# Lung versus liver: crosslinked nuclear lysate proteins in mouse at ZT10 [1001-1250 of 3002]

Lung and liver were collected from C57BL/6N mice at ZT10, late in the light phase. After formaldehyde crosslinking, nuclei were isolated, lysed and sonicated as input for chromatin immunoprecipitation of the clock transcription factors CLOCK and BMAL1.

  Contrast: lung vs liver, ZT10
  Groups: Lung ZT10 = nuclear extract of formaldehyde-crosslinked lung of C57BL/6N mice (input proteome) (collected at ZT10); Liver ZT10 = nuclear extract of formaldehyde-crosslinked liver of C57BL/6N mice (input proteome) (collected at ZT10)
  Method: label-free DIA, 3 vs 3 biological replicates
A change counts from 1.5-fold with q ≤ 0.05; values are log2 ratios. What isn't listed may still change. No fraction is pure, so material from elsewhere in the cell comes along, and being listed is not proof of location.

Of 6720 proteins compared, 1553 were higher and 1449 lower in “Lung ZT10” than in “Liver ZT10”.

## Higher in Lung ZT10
Ank1 (Ankyrin-1) [Q02357]: +3.1; Myl6 (Myosin light polypeptide 6) [Q60605]: +3.1; Synpo (Synaptopodin) [Q8CC35]: +3.1; Rras (Ras-related protein R-Ras) [P10833]: +3.1; Fnbp1l (Formin-binding protein 1-like) [Q8K012]: +3.0; Specc1l (Cytospin-A) [Q2KN98]: +3.0; Slc4a1 (Band 3 anion transport protein) [P04919]: +3.0; Tcf4 (Transcription factor 4) [Q60722]: +3.0; F11r (Junctional adhesion molecule A) [O88792]: +3.0; Tor3a (Torsin-3A) [Q9ER38]: +3.0; Lgals3 (Galectin-3) [P16110]: +3.0; Dynlt1 (Dynein light chain Tctex-type 1) [P51807]: +3.0; Slc4a2 (Anion exchange protein 2) [P13808]: +3.0; Vasp (Vasodilator-stimulated phosphoprotein) [P70460]: +3.0; Mfsd10 (Major facilitator superfamily domain-containing protein 10) [Q9D2V8]: +3.0; Ptprg (Receptor-type tyrosine-protein phosphatase gamma) [Q05909]: +3.0; Igfbp7 (Insulin-like growth factor-binding protein 7) [Q61581]: +3.0; S100a4 (Protein S100-A4) [P07091]: +3.0; Arhgap1 (Rho GTPase-activating protein 1) [Q5FWK3]: +3.0; Tagln (Transgelin) [P37804]: +3.0; Pdp1 ([Pyruvate dehydrogenase [acetyl-transferring]]-phosphatase 1, mitochondrial) [Q3UV70]: +3.0; Sptb (Spectrin beta chain, erythrocytic) [P15508]: +3.0; Epx (Eosinophil peroxidase) [P49290]: +3.0.
Tjp2 (Tight junction protein 2) [Q9Z0U1]: +3.0; Nova2 (RNA-binding protein Nova-2) [A0A1W2P872]: +3.0; Nt5dc2 (5'-nucleotidase domain containing 2) [A0A2I3BR81]: +3.0; Bnip2 (BCL2/adenovirus E1B 19 kDa protein-interacting protein 2) [O54940]: +2.9; Atp2b4 (Plasma membrane calcium-transporting ATPase 4) [Q6Q477]: +2.9; Pcdhgc3 (Protocadherin gamma C3) [Q91XX1]: +2.9; Tmcc2 (Transmembrane and coiled-coil domains protein 2) [Q80W04]: +2.9; Eogt (EGF domain-specific O-linked N-acetylglucosamine transferase) [Q8BYW9]: +2.9; Dmtn (Dematin) [Q9WV69]: +2.9; Adam17 (Disintegrin and metalloproteinase domain-containing protein 17) [Q9Z0F8]: +2.9; Prkar2b (cAMP-dependent protein kinase type II-beta regulatory subunit) [P31324]: +2.9; Spta1 (Spectrin alpha chain, erythrocytic 1) [P08032]: +2.9; Tjp1 (Tight junction protein 1) [P39447]: +2.9; Macf1 (Microtubule-actin cross-linking factor 1, isoforms 1/2/3/4) [Q9QXZ0]: +2.9; Cdc42ep1 (Cdc42 effector protein 1) [Q91W92]: +2.9; Dab2ip (Disabled homolog 2-interacting protein) [Q3UHC7]: +2.9; Epb42 (Protein 4.2) [P49222]: +2.9; Cep135 (Centrosomal protein of 135 kDa) [Q6P5D4]: +2.9; Ehd1 (EH domain-containing protein 1) [Q9WVK4]: +2.9; Plxna4 (Plexin-A4) [Q80UG2]: +2.9; Myo1g (Unconventional myosin-Ig) [Q5SUA5]: +2.9; Pacs1 (Phosphofurin acidic cluster sorting protein 1) [Q8K212]: +2.9; Slc12a2 (Solute carrier family 12 member 2) [P55012]: +2.9.
Ldhb (L-lactate dehydrogenase B chain) [P16125]: +2.8; Pls1 (Plastin-1) [Q3V0K9]: +2.8; Mylk (Myosin light chain kinase, smooth muscle) [Q6PDN3]: +2.8; Hck (Tyrosine-protein kinase HCK) [P08103]: +2.8; Was (Actin nucleation-promoting factor WAS) [P70315]: +2.8; Myl12b (Myosin regulatory light chain 12B) [Q3THE2]: +2.8; Kctd12 (BTB/POZ domain-containing protein KCTD12) [Q6WVG3]: +2.8; Dcn (Decorin) [P28654]: +2.8; Stxbp1 (Syntaxin-binding protein 1) [O08599]: +2.8; Arap3 (Arf-GAP with Rho-GAP domain, ANK repeat and PH domain-containing protein 3) [Q8R5G7]: +2.8; Flnc (Filamin-C) [Q8VHX6]: +2.8; Add1 (Alpha-adducin) [Q9QYC0]: +2.8; Crip2 (Cysteine-rich protein 2) [Q9DCT8]: +2.8; Tnxb (Tenascin XB) [A0A5F8MPH8]: +2.8; Pros1 (Vitamin K-dependent protein S) [Q08761]: +2.8; Vegfa (Vascular endothelial growth factor A, long form) [Q00731]: +2.8; Ubash3b (Ubiquitin-associated and SH3 domain-containing protein B) [Q8BGG7]: +2.8; Arrb1 (Beta-arrestin-1) [Q8BWG8]: +2.8; Hdgfl3 (Hepatoma-derived growth factor-related protein 3) [Q9JMG7]: +2.8; Lrp4 (Low-density lipoprotein receptor-related protein 4) [Q8VI56]: +2.8; Septin5 (Septin-5) [Q9Z2Q6]: +2.8.

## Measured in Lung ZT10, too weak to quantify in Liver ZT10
Aspm (Abnormal spindle-like microcephaly-associated protein homolog) [Q8CJ27]: 3/3 replicates; Slc27a3 (Long-chain fatty acid transport protein 3) [O88561]: 3/3 replicates; Igfbp6 (Insulin-like growth factor-binding protein 6) [P47880]: 3/3 replicates; Trim58 (E3 ubiquitin-protein ligase TRIM58) [Q5NCC9]: 3/3 replicates; Cnksr1 (Connector enhancer of kinase suppressor of Ras 1) [A2A9K7]: 3/3 replicates; Cdkl5 (Cyclin-dependent kinase-like 5) [Q3UTQ8]: 3/3 replicates; Slc34a2 (Sodium-dependent phosphate transport protein 2B) [Q9DBP0]: 3/3 replicates; Daam2 (Disheveled-associated activator of morphogenesis 2) [Q80U19]: 3/3 replicates; Ccn1 (CCN family member 1) [P18406]: 3/3 replicates.
Sema3a (Semaphorin-3A) [O08665]: 3/3 replicates; Anxa8 (Annexin A8) [O35640]: 3/3 replicates; Upk3b (Uroplakin-3b) [Q80YF6]: 3/3 replicates; Bpifb1 (BPI fold-containing family B member 1) [Q61114]: 3/3 replicates; Slc39a10 (Zinc transporter ZIP10) [Q6P5F6]: 3/3 replicates; Myo5a (Unconventional myosin-Va) [Q99104]: 3/3 replicates; Rhoj (Rho-related GTP-binding protein RhoJ) [Q9ER71]: 3/3 replicates; Crispld2 (Cysteine-rich secretory protein LCCL domain-containing 2) [Q8BZQ2]: 3/3 replicates; Cracdl (Capping protein inhibiting regulator of actin like) [E9Q3M9]: 3/3 replicates.
Sema7a (Semaphorin-7A) [Q9QUR8]: 3/3 replicates; Inpp4b (Type II inositol 3,4-bisphosphate 4-phosphatase) [Q6P1Y8]: 3/3 replicates; Cox4i2 (Cytochrome c oxidase subunit 4 isoform 2, mitochondrial) [Q91W29]: 3/3 replicates; Arhgef3 (Rho guanine nucleotide exchange factor 3) [Q91X46]: 3/3 replicates; Kcna3 (Potassium voltage-gated channel subfamily A member 3) [P16390]: 3/3 replicates; Kirrel1 (Kin of IRRE-like protein 1) [Q80W68]: 3/3 replicates; Dock10 (Dedicator of cytokinesis protein 10) [Q8BZN6]: 3/3 replicates; Lzts2 (Leucine zipper putative tumor suppressor 2) [Q91YU6]: 3/3 replicates; Prickle2 (Prickle-like protein 2) [Q80Y24]: 3/3 replicates.
Sorl1 (Sortilin-related receptor) [O88307]: 3/3 replicates; Amotl1 (Angiomotin-like protein 1) [Q9D4H4]: 3/3 replicates; Robo4 (Roundabout homolog 4) [Q8C310]: 3/3 replicates; Cimap1b (Ciliary microtubule associated protein 1B) [Q5M8M2]: 3/3 replicates; Lrrc8b (Volume-regulated anion channel subunit LRRC8B) [Q5DU41]: 3/3 replicates; Arhgef10 (Rho guanine nucleotide exchange factor 10) [Q8C033]: 3/3 replicates; P2rx7 (P2X purinoceptor 7) [Q9Z1M0]: 3/3 replicates; Lrrc32 (Transforming growth factor beta activator LRRC32) [G3XA59]: 3/3 replicates; Heg1 (Protein HEG homolog 1) [E9Q7X6]: 3/3 replicates.
Antxr1 (Anthrax toxin receptor 1) [Q9CZ52]: 3/3 replicates; Apbb1 (Amyloid beta precursor protein binding family B member 1) [Q9QXJ1]: 3/3 replicates; Rptn (Repetin) [P97347]: 3/3 replicates; Lrrk2 (Leucine-rich repeat serine/threonine-protein kinase 2) [Q5S006]: 3/3 replicates; Pitpnm3 (Membrane-associated phosphatidylinositol transfer protein 3) [Q3UHE1]: 3/3 replicates; Sh3tc1 (SH3 domain and tetratricopeptide repeats 1) [G3X9F6]: 3/3 replicates; Frmd6 (FERM domain-containing protein 6) [Q8C0V9]: 3/3 replicates; Vangl1 (Vang-like protein 1) [Q80Z96]: 3/3 replicates; Sema3e (Semaphorin-3E) [P70275]: 3/3 replicates.
Npr2 (Atrial natriuretic peptide receptor 2) [Q6VVW5]: 3/3 replicates; Tgfbr3 (Transforming growth factor beta receptor type 3) [O88393]: 3/3 replicates; Rgs12 (Regulator of G-protein signaling 12) [Q8CGE9]: 3/3 replicates; Spata6 (Spermatogenesis-associated protein 6) [Q3U6K5]: 3/3 replicates; Tesc (Calcineurin B homologous protein 3) [Q9JKL5]: 3/3 replicates; Wls (Protein wntless homolog) [Q6DID7]: 3/3 replicates; Tcap (Telethonin) [O70548]: 3/3 replicates; Nav1 (Neuron navigator 1) [Q8CH77]: 3/3 replicates; Kif13a (Kinesin-like protein KIF13A) [Q9EQW7]: 3/3 replicates.
Arrdc1 (Arrestin domain-containing protein 1) [Q99KN1]: 3/3 replicates; Bmp10 (Bone morphogenetic protein 10) [Q9R229]: 3/3 replicates; Slc39a6 (Zinc transporter ZIP6) [Q8C145]: 3/3 replicates; Spef1 (Sperm flagellar protein 1) [Q99JL1]: 3/3 replicates; Crim1 (Cysteine-rich motor neuron 1 protein) [Q9JLL0]: 3/3 replicates; Traf3ip3 (TRAF3-interacting JNK-activating modulator) [Q8C0G2]: 3/3 replicates; Cyp1a1 (Cytochrome P450 1A1) [P00184]: 3/3 replicates; Gnai1 (Guanine nucleotide-binding protein G(i) subunit alpha-1) [B2RSH2]: 3/3 replicates; Gdpd1 (Lysophospholipase D GDPD1) [Q9CRY7]: 3/3 replicates.
Rab23 (Ras-related protein Rab-23) [P35288]: 3/3 replicates; Trpc6 (Short transient receptor potential channel 6) [Q61143]: 3/3 replicates; Emb (Embigin) [P21995]: 3/3 replicates; C1qtnf7 (Complement C1q tumor necrosis factor-related protein 7) [Q8BVD7]: 3/3 replicates.

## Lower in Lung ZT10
Egfr (Epidermal growth factor receptor) [Q01279]: -2.8; Coq6 (Ubiquinone biosynthesis monooxygenase COQ6, mitochondrial) [Q8R1S0]: -2.8; Stbd1 (Starch-binding domain-containing protein 1) [Q8C7E7]: -2.8; Mmut (Methylmalonyl-CoA mutase, mitochondrial) [P16332]: -2.8; Cbr4 (3-oxoacyl-[acyl-carrier-protein] reductase) [Q91VT4]: -2.8; Tpmt (Thiopurine S-methyltransferase) [O55060]: -2.8; Cdo1 (Cysteine dioxygenase type 1) [P60334]: -2.8; Lonp2 (Lon protease homolog 2, peroxisomal) [Q9DBN5]: -2.8; Trap1 (Heat shock protein 75 kDa, mitochondrial) [Q9CQN1]: -2.8; Hsd17b4 (Peroxisomal multifunctional enzyme type 2) [P51660]: -2.8; Bnip3 (BCL2/adenovirus E1B 19 kDa protein-interacting protein 3) [O55003]: -2.8; Apob (Apolipoprotein B-100) [E9Q414]: -2.8; Gk (Glycerol kinase) [Q64516]: -2.8; Grpel1 (GrpE protein homolog 1, mitochondrial) [Q99LP6]: -2.8; Smoc1 (SPARC-related modular calcium-binding protein 1) [Q8BLY1]: -2.8; Ears2 (Nondiscriminating glutamyl-tRNA synthetase EARS2, mitochondrial) [Q9CXJ1]: -2.8.
Sec14l4 (SEC14-like protein 4) [Q8R0F9]: -2.8; Pex5 (Peroxisomal targeting signal 1 receptor) [O09012]: -2.8; Prdx1 (Peroxiredoxin-1) [P35700]: -2.8; Acsf3 (Malonate--CoA ligase ACSF3, mitochondrial) [Q3URE1]: -2.8; Ccs (Copper chaperone for superoxide dismutase) [Q9WU84]: -2.8; Fhit (Bis(5'-adenosyl)-triphosphatase) [O89106]: -2.8; Mpc2 (Mitochondrial pyruvate carrier 2) [Q9D023]: -2.8; Mocs1 (Molybdenum cofactor biosynthesis protein 1) [Q5RKZ7]: -2.8; Got2 (Aspartate aminotransferase, mitochondrial) [P05202]: -2.8; Mthfsl (5-formyltetrahydrofolate cyclo-ligase) [L7N466]: -2.8; Pgm1 (Phosphoglucomutase-1) [Q9D0F9]: -2.7; Mlycd (Malonyl-CoA decarboxylase, mitochondrial) [Q99J39]: -2.7; Dhrs1 (Dehydrogenase/reductase SDR family member 1) [Q99L04]: -2.7; Mccc2 (Methylcrotonoyl-CoA carboxylase beta chain, mitochondrial) [Q3ULD5]: -2.7; Scly (Selenocysteine lyase) [Q9JLI6]: -2.7; Fads1 (Acyl-CoA (8-3)-desaturase) [Q920L1]: -2.7.
Hsdl2 (Hydroxysteroid dehydrogenase-like protein 2) [Q2TPA8]: -2.7; Hmgcs1 (Hydroxymethylglutaryl-CoA synthase, cytoplasmic) [Q8JZK9]: -2.7; Sepsecs (O-phosphoseryl-tRNA(Sec) selenium transferase) [Q6P6M7]: -2.7; Alas1 (5-aminolevulinate synthase, non-specific, mitochondrial) [Q8VC19]: -2.7; Hadh (Hydroxyacyl-coenzyme A dehydrogenase, mitochondrial) [Q61425]: -2.7; Lipa (Lysosomal acid lipase/cholesteryl ester hydrolase) [Q9Z0M5]: -2.7; Aco1 (Cytoplasmic aconitate hydratase) [P28271]: -2.7; Mrps35 (Small ribosomal subunit protein mS35) [Q8BJZ4]: -2.7; Ggact (Gamma-glutamylaminecyclotransferase) [Q923B0]: -2.7; Pik3ap1 (Phosphoinositide 3-kinase adapter protein 1) [Q9EQ32]: -2.7; L2hgdh (L-2-hydroxyglutarate dehydrogenase, mitochondrial) [Q91YP0]: -2.7; Faah (Fatty-acid amide hydrolase 1) [O08914]: -2.7; Fdxr (NADPH:adrenodoxin oxidoreductase, mitochondrial) [Q61578]: -2.7; Taco1 (Translational activator of cytochrome c oxidase 1) [Q8K0Z7]: -2.7; Akap1 (A-kinase anchor protein 1, mitochondrial) [O08715]: -2.7; Hibch (3-hydroxyisobutyryl-CoA hydrolase, mitochondrial) [Q8QZS1]: -2.7.
Enpp1 (Ectonucleotide pyrophosphatase/phosphodiesterase family member 1) [P06802]: -2.6; Mrps18c (Small ribosomal subunit protein bS18m) [Q8R2L5]: -2.6; Cyb5a (Cytochrome b5) [P56395]: -2.6; Aox3 (Aldehyde oxidase 3) [G3X982]: -2.6; Nqo2 (Ribosyldihydronicotinamide dehydrogenase [quinone]) [Q9JI75]: -2.6; Msra (Mitochondrial peptide methionine sulfoxide reductase) [Q9D6Y7]: -2.6; Sod1 (Superoxide dismutase [Cu-Zn]) [P08228]: -2.6; Akr1e2 (1,5-anhydro-D-fructose reductase) [Q9DCT1]: -2.6; Shroom1 (Protein Shroom1) [Q5SX79]: -2.6; Etfb (Electron transfer flavoprotein subunit beta) [Q9DCW4]: -2.6; Nmnat1 (Nicotinamide/nicotinic acid mononucleotide adenylyltransferase 1) [Q9EPA7]: -2.6; Fam136a (Protein FAM136A) [Q9CR98]: -2.6; Pdp2 ([Pyruvate dehydrogenase [acetyl-transferring]]-phosphatase 2, mitochondrial) [Q504M2]: -2.6; Hdhd3 (Haloacid dehalogenase-like hydrolase domain-containing protein 3) [Q9CYW4]: -2.6; Ncoa4 (Nuclear receptor coactivator 4) [Q5U4H9]: -2.6; Dap (Death-associated protein 1) [Q91XC8]: -2.6.
Idi1 (Isopentenyl-diphosphate Delta-isomerase 1) [P58044]: -2.6; Mrpl54 (Large ribosomal subunit protein mL54) [Q9CPW3]: -2.6; Dera (Deoxyribose-phosphate aldolase) [Q91YP3]: -2.6.

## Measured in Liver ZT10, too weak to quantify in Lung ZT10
Bud23 (18S rRNA (guanine-N(7))-methyltransferase) [Q9CY21]: 3/3 replicates; Aspa (Aspartoacylase) [Q8R3P0]: 3/3 replicates; Tbc1d7 (TBC1 domain family member 7) [Q9D0K0]: 3/3 replicates; Cox20 (Cytochrome c oxidase assembly protein COX20, mitochondrial) [Q9D7J4]: 3/3 replicates; Ces1e (Carboxylesterase 1E) [Q64176]: 3/3 replicates; Sfxn5 (Sideroflexin-5) [Q925N0]: 3/3 replicates; Nudt14 (Uridine diphosphate glucose pyrophosphatase NUDT14) [Q9D142]: 3/3 replicates; Osgepl1 (tRNA N6-adenosine threonylcarbamoyltransferase, mitochondrial) [Q6PEB4]: 3/3 replicates.
Narf (Nuclear prelamin A recognition factor) [Q9CYQ7]: 3/3 replicates; Fam20c (Extracellular serine/threonine protein kinase FAM20C) [Q5MJS3]: 3/3 replicates; Bhlhe40 (Class E basic helix-loop-helix protein 40) [O35185]: 3/3 replicates; Ccdc127 (Coiled-coil domain-containing protein 127) [Q3TC33]: 3/3 replicates; Whamm (WASP homolog-associated protein with actin, membranes and microtubules) [Q571B6]: 3/3 replicates; Esr1 (Estrogen receptor) [P19785]: 3/3 replicates; Crybg1 (Crystallin beta-gamma domain containing 1) [A0A0G2JG52]: 3/3 replicates; Onecut1 (Hepatocyte nuclear factor 6) [O08755]: 3/3 replicates.
F11 (Coagulation factor XI) [Q91Y47]: 3/3 replicates; Ttyh2 (Protein tweety homolog 2) [Q3TH73]: 3/3 replicates; Dnajc28 (DnaJ homolog subfamily C member 28) [Q8VCE1]: 3/3 replicates; Dgat2 (Diacylglycerol O-acyltransferase 2) [Q9DCV3]: 3/3 replicates; Chst13 (Carbohydrate sulfotransferase) [D3Z6E3]: 3/3 replicates; Krcc1 (Lysine-rich coiled-coil protein 1) [Q99JT5]: 3/3 replicates; Tmprss6 (Transmembrane protease serine 6) [Q9DBI0]: 3/3 replicates; Kctd20 (BTB/POZ domain-containing protein KCTD20) [Q8CDD8]: 3/3 replicates.
Hemk1 (MTRF1L release factor glutamine methyltransferase) [Q921L7]: 3/3 replicates; Knop1 (Lysine-rich nucleolar protein 1) [Q9Z2Q2]: 3/3 replicates; Fgd2 (FYVE, RhoGEF and PH domain-containing protein 2) [Q8BY35]: 3/3 replicates; Mrpl52 (Large ribosomal subunit protein mL52) [Q9D0Y8]: 3/3 replicates; Fam222b (Protein FAM222B) [Q6P539]: 3/3 replicates; Pde7a (High affinity 3',5'-cyclic-AMP phosphodiesterase 7A) [P70453]: 3/3 replicates; Cdc34 (Ubiquitin-conjugating enzyme E2 R1) [Q8CFI2]: 3/3 replicates; Snx16 (Sorting nexin-16) [Q8C080]: 3/3 replicates.
Tbc1d14 (TBC1 domain family member 14) [Q8CGA2]: 3/3 replicates; Rdh5 (Retinol dehydrogenase 5) [O55240]: 3/3 replicates; Lacc1 (Purine nucleoside phosphorylase LACC1) [Q8BZT9]: 3/3 replicates; Sh3bp2 (SH3 domain-binding protein 2) [Q06649]: 3/3 replicates; Top1mt (DNA topoisomerase I, mitochondrial) [Q8R4U6]: 3/3 replicates; 0610009B22Rik (RIKEN cDNA 0610009B22 gene) [Q8R3W2]: 3/3 replicates; Dhx32 (Putative pre-mRNA-splicing factor ATP-dependent RNA helicase DHX32) [Q8BZS9]: 3/3 replicates; Cdkal1 (Threonylcarbamoyladenosine tRNA methylthiotransferase) [Q91WE6]: 3/3 replicates.
Chac2 (Putative glutathione-specific gamma-glutamylcyclotransferase 2) [Q9CQG1]: 3/3 replicates; Klhdc2 (Kelch domain-containing protein 2) [Q4G5Y1]: 3/3 replicates; Nr1h4 (Bile acid receptor) [Q60641]: 3/3 replicates; Dnajc25 (DnaJ homolog subfamily C member 25) [A2ALW5]: 3/3 replicates; Coch (Cochlin) [Q62507]: 3/3 replicates; Bcdin3d (RNA 5'-monophosphate methyltransferase) [Q91YP1]: 3/3 replicates; Fcn1 (Ficolin-1) [O70165]: 3/3 replicates; Gzf1 (GDNF-inducible zinc finger protein 1) [Q4VBD9]: 3/3 replicates.
Sult2a2 (Sulfotransferase 2A2) [P50236]: 3/3 replicates.